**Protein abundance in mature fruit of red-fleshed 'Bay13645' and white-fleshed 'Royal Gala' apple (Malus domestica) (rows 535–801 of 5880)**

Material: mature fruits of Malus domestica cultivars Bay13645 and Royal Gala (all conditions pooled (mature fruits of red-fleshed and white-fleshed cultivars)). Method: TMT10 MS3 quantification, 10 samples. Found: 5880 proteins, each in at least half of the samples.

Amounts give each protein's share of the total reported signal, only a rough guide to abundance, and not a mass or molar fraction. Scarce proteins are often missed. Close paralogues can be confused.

| rank | gene name | name | abundance (%) |
| --- | --- | --- | --- |
| 535 | DVH24_026007 | 3-phosphoshikimate 1-carboxyvinyltransferase | 0.044 |
| 536 | DVH24_003625 | 3-deoxy-manno-octulosonate cytidylyltransferase | 0.044 |
| 537 | DVH24_034158 | NADP-dependent oxidoreductase domain-containing protein | 0.044 |
| 538 | DVH24_037350 | Succinate dehydrogenase [ubiquinone] iron-sulfur subunit, mitochondrial | 0.044 |
| 539 | DVH24_021712 | Enoyl reductase (ER) domain-containing protein | 0.043 |
| 540 | DVH24_041626 | Peptidyl-prolyl cis-trans isomerase | 0.043 |
| 541 | DVH24_019845 | RNA helicase | 0.043 |
| 542 | DVH24_041004 | 3-oxoacyl-[acyl-carrier-protein] reductase | 0.043 |
| 543 | DVH24_006680 | ATP synthase subunit O, mitochondrial | 0.043 |
| 544 | DVH24_011562 | Tyrosinase copper-binding domain-containing protein | 0.043 |
| 545 | DVH24_025473 | Acyl-CoA dehydrogenase IBR3 | 0.043 |
| 546 | DVH24_032456 | Histidine kinase/HSP90-like ATPase domain-containing protein | 0.043 |
| 547 | DVH24_031552 | V-type proton ATPase subunit C | 0.043 |
| 548 | DVH24_030822 | Glutamine synthetase | 0.043 |
| 549 | DVH24_034736 | STI1/HOP DP domain-containing protein | 0.043 |
| 550 | DVH24_003429 | Lipocalin/cytosolic fatty-acid binding domain-containing protein | 0.043 |
| 551 | DVH24_030398 | 60S ribosomal protein L23 | 0.043 |
| 552 | DVH24_022891 | Uncharacterized protein | 0.043 |
| 553 | DVH24_000797 | Serine hydroxymethyltransferase-like domain-containing protein | 0.042 |
| 554 | DVH24_016183 | Large ribosomal subunit protein uL6 N-terminal domain-containing protein | 0.042 |
| 555 | atp4 | ATP synthase protein MI25 | 0.042 |
| 556 | DVH24_013322 | 40S ribosomal protein S18 | 0.042 |
| 557 | DVH24_005242 | Dolichyl-diphosphooligosaccharide--protein glycosyltransferase subunit 1 | 0.042 |
| 558 | DVH24_036519 | protein disulfide-isomerase | 0.042 |
| 559 | DVH24_025061 | VHS domain-containing protein | 0.042 |
| 560 | DVH24_024678 | valine--tRNA ligase | 0.042 |
| 561 | DVH24_015149 | Serine/threonine-protein phosphatase | 0.042 |
| 562 | DVH24_009714 | Protein kinase domain-containing protein | 0.042 |
| 563 | DVH24_031815 | peroxidase | 0.041 |
| 564 | DVH24_005779 | AP-2 complex subunit alpha | 0.041 |
| 565 | DVH24_036786 | 40S ribosomal protein S15 | 0.041 |
| 566 | DVH24_025213 | Calnexin | 0.041 |
| 567 | DVH24_009939 | Peptidyl-prolyl cis-trans isomerase | 0.041 |
| 568 | DVH24_006266 | Uncharacterized protein | 0.041 |
| 569 | DVH24_029562 | Pectinesterase inhibitor domain-containing protein | 0.041 |
| 570 | DVH24_002679 | methenyltetrahydrofolate cyclohydrolase | 0.041 |
| 571 | DVH24_025422 | Fibronectin type III-like domain-containing protein | 0.041 |
| 572 | DVH24_007593 | Fe2OG dioxygenase domain-containing protein | 0.041 |
| 573 | DVH24_009120 | Beta-glucosidase | 0.041 |
| 574 | DVH24_007403 | Dihydrolipoamide acetyltransferase component of pyruvate dehydrogenase complex | 0.041 |
| 575 | DVH24_008349 | Enoyl reductase (ER) domain-containing protein | 0.041 |
| 576 | DVH24_019011 | Tubulin alpha chain | 0.041 |
| 577 | DVH24_042729 | Aminotransferase class I/classII large domain-containing protein | 0.04 |
| 578 | DVH24_009041 | Coatomer subunit alpha | 0.04 |
| 579 | DVH24_011043 | Proteasome subunit alpha type | 0.04 |
| 580 | DVH24_037645 | Uncharacterized protein | 0.04 |
| 581 | DVH24_026209 | Peroxidase | 0.04 |
| 582 | DVH24_034670 | Isopropylmalate dehydrogenase-like domain-containing protein | 0.04 |
| 583 | DVH24_038972 | NAD-dependent epimerase/dehydratase domain-containing protein | 0.04 |
| 584 | DVH24_004378 | NADP-dependent oxidoreductase domain-containing protein | 0.04 |
| 585 | DVH24_005318 | Calcineurin-like phosphoesterase domain-containing protein | 0.04 |
| 586 | DVH24_041025 | C2 NT-type domain-containing protein | 0.04 |
| 587 | DVH24_000977 | isoleucine--tRNA ligase | 0.04 |
| 588 | DVH24_018031 | Phosphotransferase | 0.04 |
| 589 | DVH24_040656 | Eukaryotic translation initiation factor 5A | 0.04 |
| 590 | DVH24_014591 | Phosphomannomutase | 0.04 |
| 591 | DVH24_033743 | Very-long-chain 3-oxoacyl-CoA reductase 1 | 0.04 |
| 592 | DVH24_021925 | Inosine-5-monophosphate dehydrogenase | 0.04 |
| 593 | DVH24_040032 | Importin N-terminal domain-containing protein | 0.039 |
| 594 | DVH24_024084 | Beta-hexosaminidase | 0.039 |
| 595 | pf-1 | Profilin-1 | 0.039 |
| 596 | DVH24_012113 | RNA helicase | 0.039 |
| 597 | DVH24_010088 | Protein DETOXIFICATION | 0.039 |
| 598 | DVH24_033976 | MICOS complex subunit MIC60 | 0.039 |
| 599 | DVH24_038691 | UDP-glucuronate decarboxylase | 0.039 |
| 600 | DVH24_009535 | Sucrose-phosphate synthase | 0.039 |
| 601 | DVH24_037147 | Uncharacterized protein | 0.039 |
| 602 | DVH24_022148 | Rhodanese domain-containing protein | 0.039 |
| 603 | accD | Acetyl-coenzyme A carboxylase carboxyl transferase subunit beta | 0.039 |
| 604 | DVH24_023522 | Tr-type G domain-containing protein | 0.039 |
| 605 | DVH24_020675 | Cysteine protease | 0.039 |
| 606 | DVH24_026886 | DJ-1/PfpI domain-containing protein | 0.039 |
| 607 | DVH24_022913 | S1 motif domain-containing protein | 0.039 |
| 608 | DVH24_036530 | IBB domain-containing protein | 0.039 |
| 609 | DVH24_022946 | Phosphoinositide phospholipase C | 0.039 |
| 610 | DVH24_031135 | Nudix hydrolase domain-containing protein | 0.039 |
| 611 | DVH24_010434 | acetyl-CoA C-acyltransferase | 0.039 |
| 612 | DVH24_019596 | HP domain-containing protein | 0.038 |
| 613 | DVH24_005198 | ubiquitinyl hydrolase 1 | 0.038 |
| 614 | DVH24_042265 | 14-3-3 domain-containing protein | 0.038 |
| 615 | DVH24_021119 | Uncharacterized protein | 0.038 |
| 616 | DVH24_033347 | CRAL-TRIO domain-containing protein | 0.038 |
| 617 | DVH24_018916 | Lysine--tRNA ligase | 0.038 |
| 618 | DVH24_037427 | Uncharacterized protein | 0.038 |
| 619 | DVH24_011411 | Low-temperature-induced cysteine proteinase-like | 0.038 |
| 620 | DVH24_030676 | Protein kinase domain-containing protein | 0.038 |
| 621 | DVH24_027887 | PH domain-containing protein | 0.038 |
| 622 | DVH24_023040 | Delta-1-pyrroline-5-carboxylate synthase | 0.038 |
| 623 | DVH24_026436 | Xaa-Pro aminopeptidase P | 0.038 |
| 624 | DVH24_016288 | leucine--tRNA ligase | 0.037 |
| 625 | DVH24_040641 | Uncharacterized protein | 0.037 |
| 626 | DVH24_014277 | Remorin C-terminal domain-containing protein | 0.037 |
| 627 | DVH24_026475 | Succinate dehydrogenase [ubiquinone] flavoprotein subunit, mitochondrial | 0.037 |
| 628 | DVH24_020211 | Uncharacterized protein | 0.037 |
| 629 | DVH24_039997 | HpcH/HpaI aldolase/citrate lyase domain-containing protein | 0.037 |
| 630 | DVH24_012041 | UTP-monosaccharide-1-phosphate uridylyltransferase | 0.037 |
| 631 | DVH24_021316 | Serine hydroxymethyltransferase | 0.037 |
| 632 | DVH24_023445 | Tryptophan synthase beta chain-like PALP domain-containing protein | 0.037 |
| 633 | DVH24_036134 | PdxS/SNZ N-terminal domain-containing protein | 0.037 |
| 634 | DVH24_000527 | alanine transaminase | 0.037 |
| 635 | DVH24_018632 | Aconitase/3-isopropylmalate dehydratase large subunit alpha/beta/alpha domain-containing protein | 0.037 |
| 636 | DVH24_025278 | ATP citrate synthase | 0.037 |
| 637 | DVH24_011344 | Ribosomal protein L32e | 0.036 |
| 638 | DVH24_018027 | 3-hydroxyisobutyrate dehydrogenase-like 1, mitochondrial | 0.036 |
| 639 | DVH24_003884 | assimilatory sulfite reductase (ferredoxin) | 0.036 |
| 640 | DVH24_040924 | alanine transaminase | 0.036 |
| 641 | DVH24_035991 | transaldolase | 0.036 |
| 642 | DVH24_017001 | 60S ribosomal protein L27 | 0.036 |
| 643 | DVH24_028182 | Aconitate hydratase | 0.036 |
| 644 | DVH24_004454 | 60S ribosomal protein L36 | 0.036 |
| 645 | DVH24_038126 | lipoyl(octanoyl) transferase | 0.036 |
| 646 | DVH24_015138 | Eukaryotic translation initiation factor 3 subunit A | 0.036 |
| 647 | DVH24_009272 | TOG domain-containing protein | 0.036 |
| 648 | DVH24_029714 | 3-dehydroquinate synthase | 0.036 |
| 649 | DVH24_006519 | 40S ribosomal protein S25 | 0.036 |
| 650 | DVH24_035347 | GST N-terminal domain-containing protein | 0.036 |
| 651 | DVH24_037940 | Dynamin-related protein 3A | 0.036 |
| 652 | DVH24_040328 | IBB domain-containing protein | 0.036 |
| 653 | DVH24_034845 | thioredoxin-dependent peroxiredoxin | 0.036 |
| 654 | DVH24_040255 | Eukaryotic translation initiation factor 3 subunit I | 0.036 |
| 655 | DVH24_001707 | Acireductone dioxygenase | 0.036 |
| 656 | DVH24_029836 | Uncharacterized protein | 0.035 |
| 657 | DVH24_040042 | PCI domain-containing protein | 0.035 |
| 658 | DVH24_032013 | Lipoyl-binding domain-containing protein | 0.035 |
| 659 | DVH24_021921 | 3-deoxy-8-phosphooctulonate synthase | 0.035 |
| 660 | AMADH1 | Aminoaldehyde dehydrogenase 1, peroxisomal | 0.035 |
| 661 | DVH24_008916 | Heparanase-like protein 1 | 0.035 |
| 662 | DVH24_013745 | 5-oxoprolinase | 0.035 |
| 663 | DVH24_005466 | Importin N-terminal domain-containing protein | 0.035 |
| 664 | DVH24_008491 | 60S ribosomal protein L7a | 0.035 |
| 665 | atpA | ATP synthase subunit alpha | 0.035 |
| 666 | DVH24_028159 | Dienelactone hydrolase domain-containing protein | 0.035 |
| 667 | DVH24_009828 | Exocyst complex component Sec10 | 0.035 |
| 668 | DVH24_018461 | Vacuolar protein sorting-associated protein 35 | 0.034 |
| 669 | DVH24_016171 | Leucine-rich repeat-containing N-terminal plant-type domain-containing protein | 0.034 |
| 670 | DVH24_038097 | peroxidase | 0.034 |
| 671 | DVH24_009153 | Thioredoxin domain-containing protein | 0.034 |
| 672 | DVH24_038603 | Bacterial surface antigen (D15) domain-containing protein | 0.034 |
| 673 | DVH24_031412 | Coatomer subunit beta | 0.034 |
| 674 | DVH24_005855 | ABC transporter domain-containing protein | 0.034 |
| 675 | DVH24_021473 | phenylalanine--tRNA ligase | 0.034 |
| 676 | RBCS | Ribulose bisphosphate carboxylase small subunit, chloroplastic | 0.034 |
| 677 | DVH24_006487 | Peptidase A1 domain-containing protein | 0.034 |
| 678 | DVH24_037952 | Heat shock 70 kDa protein, mitochondrial | 0.034 |
| 679 | DVH24_040487 | Methionine aminopeptidase | 0.034 |
| 680 | DVH24_008726 | Pantothenate kinase 2 | 0.034 |
| 681 | DVH24_011324 | Chlorophyll a-b binding protein, chloroplastic | 0.034 |
| 682 | DVH24_036766 | NADP-dependent oxidoreductase domain-containing protein | 0.034 |
| 683 | DVH24_012920 | Glucose-1-phosphate adenylyltransferase | 0.034 |
| 684 | DVH24_015018 | glutamate--tRNA ligase | 0.034 |
| 685 | DVH24_031789 | peptidylprolyl isomerase | 0.034 |
| 686 | DVH24_006236 | HMA domain-containing protein | 0.034 |
| 687 | DVH24_041075 | peptidylprolyl isomerase | 0.034 |
| 688 | DVH24_030468 | ACT domain-containing protein | 0.034 |
| 689 | DVH24_021483 | Adenylyl cyclase-associated protein | 0.033 |
| 690 | DVH24_033827 | Uncharacterized protein | 0.033 |
| 691 | MKK1 | mitogen-activated protein kinase kinase | 0.033 |
| 692 | DVH24_008671 | Elongation factor Tu | 0.033 |
| 693 | GBSSIb | Starch synthase, chloroplastic/amyloplastic | 0.033 |
| 694 | DVH24_012011 | beta-galactosidase | 0.033 |
| 695 | DVH24_039406 | 4-alpha-glucanotransferase | 0.033 |
| 696 | DVH24_036901 | Eukaryotic translation initiation factor 3 subunit B | 0.033 |
| 697 | DVH24_036636 | Mitochondrial Rho GTPase | 0.033 |
| 698 | DVH24_020636 | Uncharacterized protein | 0.033 |
| 699 | DVH24_032568 | Uncharacterized protein | 0.033 |
| 700 | DVH24_000406 | Acetyltransferase component of pyruvate dehydrogenase complex | 0.033 |
| 701 | DVH24_040295 | Aspartate-semialdehyde dehydrogenase | 0.033 |
| 702 | DVH24_024821 | WRKY domain-containing protein | 0.033 |
| 703 | DVH24_009110 | ATP synthase subunit beta | 0.033 |
| 704 | DVH24_041993 | Gfo/Idh/MocA-like oxidoreductase N-terminal domain-containing protein | 0.033 |
| 705 | DVH24_032961 | Fe2OG dioxygenase domain-containing protein | 0.033 |
| 706 | DVH24_029437 | Uncharacterized protein | 0.033 |
| 707 | DVH24_006724 | Lipoxygenase | 0.033 |
| 708 | DVH24_024759 | Tubulin beta chain | 0.033 |
| 709 | DVH24_022534 | Fungal lipase-like domain-containing protein | 0.033 |
| 710 | DVH24_020634 | Subtilisin-like protease fibronectin type-III domain-containing protein | 0.033 |
| 711 | DVH24_030379 | GDSL esterase/lipase | 0.033 |
| 712 | DVH24_040825 | AP-1 complex subunit gamma | 0.033 |
| 713 | DVH24_013826 | UMP-CMP kinase | 0.033 |
| 714 | DVH24_014001 | nucleoside-diphosphate kinase | 0.033 |
| 715 | DVH24_003537 | Ubiquitin carboxyl-terminal hydrolase | 0.033 |
| 716 | DVH24_020474 | Aminopeptidase | 0.033 |
| 717 | DVH24_035466 | DJ-1/PfpI domain-containing protein | 0.032 |
| 718 | DVH24_012711 | Ferredoxin-like protein | 0.032 |
| 719 | DVH24_027161 | Protein kinase domain-containing protein | 0.032 |
| 720 | DVH24_024097 | 2-oxoglutarate dehydrogenase, mitochondrial | 0.032 |
| 721 | DVH24_028101 | Thioredoxin domain-containing protein | 0.032 |
| 722 | DVH24_039583 | Protein kinase domain-containing protein | 0.032 |
| 723 | DVH24_008252 | UDP-glucose 4-epimerase | 0.032 |
| 724 | DVH24_039015 | ABC transporter domain-containing protein | 0.032 |
| 725 | DVH24_014388 | inositol-phosphate phosphatase | 0.032 |
| 726 | DVH24_020368 | protein-serine/threonine phosphatase | 0.032 |
| 727 | DVH24_018303 | SEC7 domain-containing protein | 0.032 |
| 728 | DVH24_000692 | dihydroxy-acid dehydratase | 0.032 |
| 729 | DVH24_036932 | Acyl carrier protein | 0.032 |
| 730 | DVH24_038787 | 40S ribosomal protein S23 | 0.032 |
| 731 | DVH24_012069 | Protein MEMO1 | 0.032 |
| 732 | DVH24_036065 | CR-type domain-containing protein | 0.032 |
| 733 | DVH24_019141 | Uncharacterized protein | 0.032 |
| 734 | DVH24_000716 | 26S proteasome non-ATPase regulatory subunit 1 homolog | 0.032 |
| 735 | DVH24_027422 | Complex III subunit II | 0.032 |
| 736 | DVH24_031551 | Phosphate transporter | 0.032 |
| 737 | DVH24_034704 | non-specific serine/threonine protein kinase | 0.032 |
| 738 | DVH24_009141 | Prostaglandin E synthase 2 | 0.032 |
| 739 | DVH24_037712 | 4-coumarate--CoA ligase | 0.032 |
| 740 | DVH24_009626 | Cysteine synthase | 0.032 |
| 741 | DVH24_013830 | Dynamin-related protein 1E | 0.032 |
| 742 | DVH24_007015 | Carbonic anhydrase | 0.032 |
| 743 | DVH24_041564 | Survival protein SurE-like phosphatase/nucleotidase domain-containing protein | 0.032 |
| 744 | DHAR | Dehydroascorbate reductase | 0.031 |
| 745 | DVH24_004716 | Tonoplast intrinsic protein | 0.031 |
| 746 | DVH24_024614 | Band 7 domain-containing protein | 0.031 |
| 747 | DVH24_013014 | Uncharacterized protein | 0.031 |
| 748 | DVH24_018427 | phospholipase D | 0.031 |
| 749 | DVH24_018261 | Peroxiredoxin Q, chloroplastic | 0.031 |
| 750 | DVH24_014076 | Arginase | 0.031 |
| 751 | DVH24_000431 | Uncharacterized protein | 0.031 |
| 752 | DVH24_000813 | F-box domain-containing protein | 0.031 |
| 753 | DVH24_019822 | Pyruvate kinase | 0.031 |
| 754 | DVH24_035629 | RRM domain-containing protein | 0.031 |
| 755 | DVH24_004078 | Microtubule-associated protein MAP65-1a | 0.031 |
| 756 | DVH24_031693 | Elongation factor Tu | 0.031 |
| 757 | DVH24_037382 | Protoporphyrinogen oxidase | 0.031 |
| 758 | DVH24_022180 | FAD-binding PCMH-type domain-containing protein | 0.031 |
| 759 | DVH24_027180 | MPN domain-containing protein | 0.031 |
| 760 | DVH24_040954 | T-complex protein 1 subunit epsilon | 0.031 |
| 761 | DVH24_004122 | Imidazole glycerol phosphate synthase hisHF | 0.031 |
| 762 | DVH24_036643 | mevalonate kinase | 0.031 |
| 763 | DVH24_025347 | Galactokinase | 0.031 |
| 764 | DVH24_029191 | cytochrome-b5 reductase | 0.031 |
| 765 | DVH24_029004 | Lipocalin/cytosolic fatty-acid binding domain-containing protein | 0.031 |
| 766 | DVH24_022801 | glutamate dehydrogenase | 0.031 |
| 767 | DVH24_016791 | Phospho-2-dehydro-3-deoxyheptonate aldolase | 0.031 |
| 768 | DVH24_036860 | TOG domain-containing protein | 0.031 |
| 769 | DVH24_033964 | inositol-3-phosphate synthase | 0.03 |
| 770 | DVH24_038262 | Ubiquitin-like domain-containing protein | 0.03 |
| 771 | DVH24_022065 | UDP-N-acetylglucosamine diphosphorylase | 0.03 |
| 772 | DVH24_020966 | Plasma membrane ATPase | 0.03 |
| 773 | DVH24_029058 | Ubiquitin-like domain-containing protein | 0.03 |
| 774 | DVH24_031241 | EF-hand domain-containing protein | 0.03 |
| 775 | DVH24_000148 | N-acetyltransferase domain-containing protein | 0.03 |
| 776 | DVH24_004612 | t-SNARE coiled-coil homology domain-containing protein | 0.03 |
| 777 | DVH24_003872 | Uncharacterized protein | 0.03 |
| 778 | DVH24_012333 | Aspartate aminotransferase | 0.03 |
| 779 | DVH24_029644 | Phosphoserine aminotransferase | 0.03 |
| 780 | DVH24_042285 | Phospholipase A-2-activating protein | 0.03 |
| 781 | DVH24_014841 | Ubiquitin-activating enzyme E1 C-terminal domain-containing protein | 0.03 |
| 782 | DVH24_023155 | beta-N-acetylhexosaminidase | 0.03 |
| 783 | DVH24_021958 | Succinate-semialdehyde dehydrogenase, mitochondrial | 0.03 |
| 784 | DVH24_029824 | TIM-barrel domain-containing protein | 0.03 |
| 785 | DVH24_007723 | Serine/threonine-protein phosphatase | 0.03 |
| 786 | DVH24_034289 | D-3-phosphoglycerate dehydrogenase | 0.03 |
| 787 | DVH24_010313 | Cytochrome b561 and DOMON domain-containing protein | 0.03 |
| 788 | DVH24_007111 | Glutathione S-transferase | 0.03 |
| 789 | DVH24_007833 | EGF-like domain-containing protein | 0.03 |
| 790 | DVH24_022110 | Uncharacterized protein | 0.03 |
| 791 | DVH24_006254 | Amine oxidase | 0.03 |
| 792 | DVH24_025367 | Enoyl-CoA hydratase | 0.029 |
| 793 | DVH24_040217 | RNA helicase | 0.029 |
| 794 | DVH24_025298 | Dihydrolipoyl dehydrogenase | 0.029 |
| 795 | DVH24_038244 | Calcineurin B-like protein | 0.029 |
| 796 | DVH24_041400 | Uncharacterized protein | 0.029 |
| 797 | DVH24_039058 | Vesicle-fusing ATPase | 0.029 |
| 798 | DVH24_022331 | Band 7 domain-containing protein | 0.029 |
| 799 | DVH24_001873 | PPM-type phosphatase domain-containing protein | 0.029 |
| 800 | DVH24_033324 | 3-hydroxyacyl-[acyl-carrier-protein] dehydratase | 0.029 |
| 801 | DVH24_003248 | 40S ribosomal protein S8 | 0.029 |